## Sus scrofa SPRY domain-containing protein 7 (SPRYD7)

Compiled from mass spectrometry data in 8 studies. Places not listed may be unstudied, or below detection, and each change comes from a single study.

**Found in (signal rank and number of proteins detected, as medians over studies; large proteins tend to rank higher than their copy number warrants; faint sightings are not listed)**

  liver — no. 2800 of 5600 (1 study)
  anterior pituitary cells — no. 3200 of 6400 (1 study)
  left atrium — no. 3000 of 5200 (1 study)
  pancreas — no. 3400 of 6500 (2 studies)
  right atrium — no. 3100 of 5200 (1 study)
  pancreatic ductal organoids — no. 4600 of 8300 (1 study)
  lung — no. 4200 of 6100 (1 study)

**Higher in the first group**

  6 months vs 0 months old, small-body Lijiang pigs, in longissimus dorsi muscle of small-body Lijiang pigs: 1.5× (n=3)